# Homo sapiens RPP25 Ribonuclease P protein subunit p25

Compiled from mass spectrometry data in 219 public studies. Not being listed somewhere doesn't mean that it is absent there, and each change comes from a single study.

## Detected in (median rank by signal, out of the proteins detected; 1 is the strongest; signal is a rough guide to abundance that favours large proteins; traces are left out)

  SK-N-BE(2) cells — no. 1700 of 7600 (1 study)
  MelJuSo cells — no. 1900 of 6700 (1 study)
  iPSC-derived macrophages — no. 2300 of 9100 (1 study)
  HPAF-II cells — no. 1000 of 1900 (1 study)
  KM12C cells — no. 2000 of 6800 (1 study)
  mammary xenograft tumor (Homo sapiens with Mus musculus) — no. 2400 of 8100 (1 study)
  kidney endothelial cells — no. 2500 of 8500 (1 study)
  PANC-1 cells — no. 2500 of 8200 (2 studies, 1900 to 3200)
  cervical squamous cell carcinoma cells — no. 2200 of 6300 (1 study)
  A431 cells — no. 2600 of 7900 (3 studies, 2300 to 5100)
  cancer cell lines — no. 2500 of 7300 (1 study)
  brain endothelial cells — no. 2700 of 8500 (1 study)
  THP-1 cells — no. 2400 of 6100 (3 studies, 1200 to 4100)
  MD55A3 cells — no. 2700 of 7700 (1 study)
  AMO-1 cells — no. 1900 of 3900 (2 studies, 1100 to 2700)
  endothelial colony forming cells — no. 2900 of 8300 (1 study)
  NCI-H660 cells — no. 3000 of 9500 (1 study)
  neurons — no. 2400 of 5800 (1 study)
  aortic endothelial cells — no. 3000 of 8600 (1 study)
  iPSC-derived midbrain progenitor cells — no. 2600 of 6700 (1 study)
  lung endothelial cells — no. 3000 of 8500 (1 study)
  A2780 cells — no. 2900 of 7600 (2 studies)
  cardiac endothelial cells — no. 3100 of 8400 (1 study)
  double-positive cells — no. 2600 of 5800 (1 study)
  JeKo-1 cells — no. 2500 of 5500 (1 study)
  liver endothelial cells — no. 3100 of 8400 (1 study)
  H1792 cells — no. 1800 of 2900 (1 study)
  Kasumi-1 cells — no. 2300 of 4500 (1 study)
  blood outgrowth endothelial cells — no. 3200 of 8300 (1 study)
  KM12 cells — no. 2900 of 6700 (1 study)
  neuroblastoma cells — no. 2200 of 3800 (1 study)
  MV4-11 cells — no. 3000 of 7000 (4 studies, 1700 to 4900)
  telencephalic organoids — no. 2900 of 5900 (1 study)
  HUVEC — no. 3500 of 8500 (3 studies, 2600 to 5500)
  SiHa cells (Homo sapiens with Human papillomavirus type 16) — no. 2400 of 3900 (1 study)
  MFM223 and MDA-MB-231 cells — no. 3200 of 6900 (1 study)
  SK-N-BE(2)-C cells — no. 2600 of 4700 (1 study)
  trophectoderm-like cells — no. 3600 of 8600 (1 study)
  K029A cells — no. 3100 of 6300 (1 study)
  HT-29 cells — no. 3800 of 9400 (2 studies, 3600 to 4100)
  PSN1 cells — no. 3700 of 8900 (1 study)
  THP-1 macrophages — no. 3000 of 5600 (2 studies, 2300 to 3600)
  bone marrow plasma cells — no. 2800 of 4900 (2 studies, 2100 to 3500)
  KM12SM cells — no. 3300 of 6700 (1 study)
  AsPC-1 cells — no. 3300 of 6700 (1 study)
  iPSC-derived cardiomyocytes — no. 3800 of 8800 (2 studies, 3400 to 4300)
  iPSC-derived endothelial cells — no. 3400 of 6700 (1 study)
  SK-MEL-28 cells — no. 4400 of 11000 (1 study)
  A375 cells — no. 3300 of 6200 (7 studies, 2600 to 4000)
  Caco-2 cells (Homo sapiens with Severe acute respiratory syndrome coronavirus 2) — no. 3000 of 4900 (3 studies, 2900 to 4800)
  MM.1S cells — no. 3500 of 6800 (3 studies, 2900 to 4000)
  NCI-H2030 cells — no. 3400 of 6200 (1 study)
  Merkel cell carcinoma xenograft tumor (Homo sapiens with Mus musculus) — no. 4500 of 11000 (1 study)
  pancreatic cancer cells — no. 3400 of 6300 (3 studies, 2700 to 3800)
  choroid plexus organoids — no. 3400 of 6300 (1 study)
  embryonic stem cells — no. 3600 of 7100 (2 studies, 2900 to 4400)
  451Lu cells — no. 2700 of 4000 (1 study)
  RKO cells — no. 3700 of 7000 (5 studies, 2600 to 4800)
  293T cells — no. 3900 of 7600 (1 study)
  U937 cells — no. 3000 of 4600 (2 studies, 2800 to 3300)
  293T cells (Homo sapiens with Severe acute respiratory syndrome coronavirus 2) — no. 3900 of 7600 (1 study)
  Ewing sarcoma cells — no. 3900 of 7300 (1 study)
  mesenchymal stem cells — no. 3800 of 6800 (1 study)
  SK-MEL-239 cells — no. 3100 of 4700 (1 study)
  RPMI-8226 cells — no. 3700 of 6200 (2 studies, 3300 to 4000)
  mobilized peripheral blood CD34+ cells — no. 4200 of 8300 (1 study)
  induced neurons — no. 4100 of 7600 (1 study)
  KYSE-270 cells — no. 4300 of 8300 (1 study)
  SH-SY5Y cells — no. 4300 of 8000 (8 studies, middle half 3900 to 4800)
  SW620 cells — no. 3900 of 6800 (3 studies, 2600 to 5500)
  induced pluripotent stem cells — no. 4200 of 7800 (8 studies, middle half 3800 to 4800)
  HAP1 cells — no. 3900 of 6700 (4 studies, 1500 to 5600)
  neural progenitor cells — no. 3900 of 6500 (2 studies, 3100 to 4600)
  WM239A cells — no. 4100 of 7200 (1 study)
  MCF-7 cells — no. 4100 of 7300 (10 studies, middle half 3100 to 4500)
  colorectal tumor — no. 4800 of 10000 (1 study)
  22Rv1 cells — no. 3400 of 5100 (1 study)
  MEG-01 cells — no. 4200 of 7300 (2 studies, 3500 to 4800)
  microglia — no. 4200 of 7200 (1 study)
  gastric cancer cell lines — no. 4200 of 7500 (1 study)
  LM3 cells — no. 3600 of 5300 (1 study)
  HEK293T cells — no. 4200 of 7300 (13 studies, middle half 3600 to 4800)
  A549 cells — no. 4200 of 7200 (13 studies, middle half 3400 to 4500)
  cultured cancer cells — no. 4500 of 8300 (1 study)
  prostate cancer cells — no. 4800 of 9600 (1 study)
  Panc 10.05 cells — no. 3600 of 5500 (1 study)
  liver sinusoidal endothelial cells — no. 4100 of 6800 (1 study)
  jejunal enteroids — no. 4100 of 6700 (1 study)
  MDA-MB-231 cells — no. 3900 of 5900 (9 studies, middle half 3100 to 5500)
  Calu-3 cells (Homo sapiens with Severe acute respiratory syndrome coronavirus 2) — no. 4400 of 7500 (2 studies, 4300 to 4500)
  AML cells — no. 3800 of 5700 (1 study)
  BT-20 cells — no. 4600 of 8100 (1 study)
  umbilical vein endothelial cells — no. 4100 of 6500 (1 study)
  SK-MEL-2 cells — no. 4200 of 6600 (1 study)
  Calu-3 cells — no. 4500 of 7400 (2 studies, 4400 to 4600)
  Huh7 cells (Homo sapiens with Severe acute respiratory syndrome coronavirus 2) — no. 4500 of 7600 (1 study)
  cerebral organoids — no. 4100 of 6100 (1 study)
  K562 cells — no. 4500 of 7400 (6 studies, 3400 to 4900)
  ovarian tumor — no. 5000 of 8900 (1 study)
  pancreas — no. 4200 of 6200 (1 study)
  SU.86.86 cells — no. 4700 of 7900 (1 study)
  PEO1 cells — no. 4200 of 6300 (1 study)
  LM2 cells — no. 4600 of 7400 (1 study)
  Caco-2 cells — no. 4500 of 7100 (2 studies, 4200 to 4800)
  A549 cells (Homo sapiens with Influenza A virus) — no. 4500 of 7100 (2 studies, 3900 to 5100)
  BLM cells — no. 4700 of 7700 (1 study)
  iPSC-derived dopaminergic neurons — no. 5100 of 8800 (1 study)
  CD4+ T cells — no. 4800 of 7700 (1 study)
  LP-1 cells — no. 4900 of 8100 (1 study)
  SW1463 cells — no. 5100 of 8600 (1 study)
  SW1990 cells — no. 4600 of 7000 (1 study)
  MIA PaCa-2 cells — no. 4800 of 7700 (2 studies, 4600 to 5000)
  A549 cells (Homo sapiens with Simian adenovirus Y25 with Severe acute respiratory syndrome coronavirus 2) — no. 4400 of 6400 (1 study)
  Huh7 cells — no. 4900 of 7900 (6 studies, 2800 to 6000)
  NCI-H929 cells — no. 5100 of 8500 (1 study)
  HEK293 cells — no. 4700 of 7100 (3 studies, 970 to 5700)
  OVCAR-8 cells — no. 4500 of 6600 (1 study)
  PC-3 cells — no. 5400 of 9000 (1 study)
  leukemic stem/progenitor cells — no. 5000 of 7800 (1 study)
  EBC-1 cells — no. 4700 of 7100 (1 study)
  H441 cells — no. 5000 of 7700 (2 studies, 4900 to 5200)
  SW480 cells — no. 5100 of 7900 (3 studies, 3500 to 5500)
  foreskin fibroblasts — no. 4900 of 7200 (1 study)
  KBM-7 cells — no. 5000 of 7500 (1 study)
  BE(2)-C cells — no. 5000 of 7400 (1 study)
  LS1034 cells — no. 5200 of 7900 (1 study)
  colon organoids — no. 5200 of 7500 (1 study)
  medulloblastoma — no. 5400 of 8200 (1 study)
  medulloblastoma tumor — no. 5500 of 8300 (1 study)
  TT cells — no. 5600 of 8100 (1 study)
  LS180 cells — no. 6500 of 11000 (1 study)
  MDA-MB-468 cells — no. 5800 of 8800 (2 studies, 4700 to 6900)
  lymphoma cell lines — no. 6300 of 9100 (1 study)

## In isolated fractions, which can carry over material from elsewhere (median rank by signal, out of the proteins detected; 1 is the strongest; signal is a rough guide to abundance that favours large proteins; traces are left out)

  hippocampus, RIPA buffer extract — no. 660 of 4200 (1 study)

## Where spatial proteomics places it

  nucleus — NCI-H1568 cells, NCI-H1975 cells, NCI-H2009 cells, NCI-H727 cells, SGBS preadipocytes
  high-density nucleosol, including ribosome — HCC827 cells, NCI-H322 cells

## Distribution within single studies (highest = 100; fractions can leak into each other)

  bone cancer cell lines 100, autonomic ganglia cancer cell lines 83, stomach cancer cell lines 63, pancreas cancer cell lines 56, down to soft tissue cancer cell lines 7
  HCC70 cells 100, HCC1569 cells 90, LCC2 cells 73, BT-549 cells 68, down to HCC1187 cells 46
  BT-20 cells 100, SUM149PT cells 100, MCF7 cells 83, HCC1143 cells 78, down to MDA-MB-157 cells 33
  G-361 cells 100, SK-MEL-3 cells 84, A375 cells 57, SH-4 cells 48, down to SK-MEL-1 cells 3
  CCRF-HSB-2 cells 100, NALM-16 cells 81, RPMI-8402 cells 79, CCRF-SB cells 67, down to HPB-ALL cells 6
  KYSE-270 cells 100, SU.86.86 cells 77, TT cells 44, COR-L24 cells 34
  SK-N-AS cells 100, HEK293T cells 63, CAL-33 cells 15, Jurkat cells 8
  PLC/PRF/5 cells 100, HuH-1 cells 78, PH5CH hepatocytes 15, Huh7 cells 11, down to SNU-182 cells 5
  AsPC-1 cells 100, Panc 10.05 cells 62, PANC-1 cells 46, MIA PaCa-2 cells 38, down to HPAC cells 7
  PLC/PRF/5 cells 100, HuH-1 cells 78, PH5CH cells 15, PH5CH-LTm cells 15, down to SNU-182 cells 5
  K562 cells 100, NOMO-1 cells 22, MOLM-16 cells 10

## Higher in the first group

  dBET6-resistant vs parental — human A1847 ovarian cancer cells — 3.8× (n=4)
  thalidomide-degrader-resistant vs parental — human A1847 ovarian cancer cells — 4.4× (n=4)
  adrenocortical tumour vs normal adrenal tissue — adrenal gland tissue from children — 1.6× (n=32)
  invasive carcinoma vs FOXJ1-negative epithelium — laser-microdissected epithelial cells from human fallopian tube lesions and high-grade serous carcinoma — 1.9× (n=6)
  TM9SF2 knockdown vs non-targeting shRNA control — human H460 lung cancer cells — 1.5× (n=3)
  hydrogen peroxide (2 h, lysed 24 h later) vs untreated — proliferative early-passage human IMR90 lung fibroblasts — 1.6× (n=3)
  iPSC 201B7 vs parental dermal fibroblasts — human induced pluripotent stem cells 201B7 vs human dermal fibroblasts HDF1388 in culture — 3.3× (n=3)
  chronic BRAF-inhibitor resistant vs parental, both DMSO-treated — human K029A melanoma cells — 18× (n=3)
  5 uM brequinar (7 days) vs DMSO — human PaTu-8902 pancreatic cancer cells — 1.5× (n=3)
  500 nM decitabine vs untreated — human SKOV3-IP1 ovarian cancer cells — 3.1× (n=3)

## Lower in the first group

  22Rv1 prostate cancer cells vs benign RWPE-1 cells, both in MEM — human 22Rv1 prostate cancer cells vs human RWPE-1 benign prostate epithelial cells — 4.5× (n=3)
  BRAF-inhibitor-resistant A375R vs parental A375, both DMSO-treated — BRAF-inhibitor-resistant human A375R melanoma cells selected with PLX4032 vs human A375 melanoma cells — 1.7× (n=4)
  EBV infection (2 days) vs uninfected — primary B cells isolated from human peripheral blood and cultured — 1.3× (n=3)
  EBV infection (4 days) vs uninfected — primary B cells isolated from human peripheral blood and cultured — 1.4× (n=3)
  EBV infection (7 days) vs uninfected — primary B cells isolated from human peripheral blood and cultured — 1.4× (n=3)
  17-AAG vs DMSO, in wild-type cells — human cultured cell line — 2.4× (n=3)
  TGFB1 (10 ng/mL, 48 h) vs untreated — human HCCLM3 hepatocellular carcinoma cells — 1.8× (n=3)
  BRG1 knockout after 8 months vs early time point — human HCT116 colorectal cancer cells — 1.4× (n=2)
  chronic heat stress 39 °C for 4 days vs 37 °C, Hsp90α knockout — human HEK293T cells — 1.9× (n=3)
  MG132 vs DMSO in complete medium — human HEK293T cells — 2.1× (n=4)
  MG132 vs DMSO in cysteine-free medium — human HEK293T cells — 1.7× (n=4)
  HCMV infection (72 h) vs mock, in ZAP knockout cells — human HFF-1 foreskin fibroblasts — 2.2× (n=4)
  Inflachromene (5 days) vs untreated — proliferative early-passage human IMR90 lung fibroblasts — 1.7× (n=3)
  induced hepatocytes vs iPSCs, both control — induced hepatocytes differentiated from human iPSCs in culture vs human induced pluripotent stem cells — 4.7× (n=5)
  day 14 of neuronal induction vs undifferentiated iPSCs — human iPSC-derived cells carrying doxycycline-inducible NGN2, cultured feeder-free — 1.9× (n=3)
  day 7 of neuronal differentiation vs undifferentiated iPSCs — human KOLF2.1J iPSCs differentiated into neurons in culture — 2.2× (n=5)
  day 10 of neuronal differentiation vs undifferentiated iPSCs — human KOLF2.1J iPSCs differentiated into neurons in culture — 5.5× (n=5)
  day 14 of neuronal differentiation vs undifferentiated iPSCs — human KOLF2.1J iPSCs differentiated into neurons in culture — 4.3× (n=5)
  day 11 of differentiation vs day 0 iPSCs — human Ff-I01 iPSCs differentiated into hepatocyte-like cells in 2D culture — 1.5× (n=3)
  day 13 of differentiation vs day 0 iPSCs — human Ff-I01 iPSCs differentiated into hepatocyte-like cells in 2D culture — 2× (n=3)
  day 21 of differentiation vs day 0 iPSCs — human Ff-I01 iPSCs differentiated into hepatocyte-like cells in 2D culture — 2× (n=3)
  LNCaP prostate cancer cells vs benign RWPE-1 cells, both in MEM — human LNCaP prostate cancer cells vs human RWPE-1 benign prostate epithelial cells — quantified only in RWPE-1 MEM (n=3)
  palbociclib (7 days) vs DMSO, in serum-containing medium — human MDA-MB-231 breast cancer cells — 1.5× (n=2)
  palbociclib (7 days) vs DMSO, serum-free medium for the last 24 h — human MDA-MB-231 breast cancer cells — 1.4× (n=3)
  crenolanib plus HPI-1 combination vs DMSO control — human MOLM-14 acute myeloid leukemia cells — 1.9× (n=3)
  PC3 prostate cancer cells vs benign RWPE-1 cells, both in MEM — human PC3 prostate cancer cells vs human RWPE-1 benign prostate epithelial cells — 3.9× (n=3)
  differentiated vs undifferentiated, wild type — human SH-SY5Y neuroblastoma cells — 1.9× (n=3)
  Semliki Forest virus infection vs mock — human THP-1 cells — 2.3× (n=4)

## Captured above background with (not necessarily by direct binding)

  p62 pull-down vs IgG control, untreated cells — anti-p62 immunoprecipitates from human A549 cells vs IgG control immunoprecipitates from human A549 cells — 11× (n=4)
  H1.2 pull-down vs empty beads — Strep-Tactin pull-downs from human HEK293T cell lysate — quantified only in H1.2 (n=3)

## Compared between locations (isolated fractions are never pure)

  nucleus vs cytosol, resting cells — Homo sapiens CD4+ T cells — 3.5× higher (n=3)
  hSYN1::dTomato+ neurons vs SOX2::EGFP+ progenitors at day 40 — Homo sapiens — 1.4× higher (n=3)
  hSYN1::dTomato+ neurons vs SOX2::EGFP+ progenitors at day 90 — Homo sapiens — 1.4× higher (n=3)
  hSYN1::dTomato+ neurons vs SOX2::EGFP+ progenitors at day 120 — Homo sapiens — 1.6× higher (n=3)

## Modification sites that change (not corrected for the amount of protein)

  S172 phosphorylation (Q9BUL9): cisplatin for 24 h vs untreated, V5-CT45 cells — human OVCAR5 ovarian cancer cells — 2.4× lower (n=4)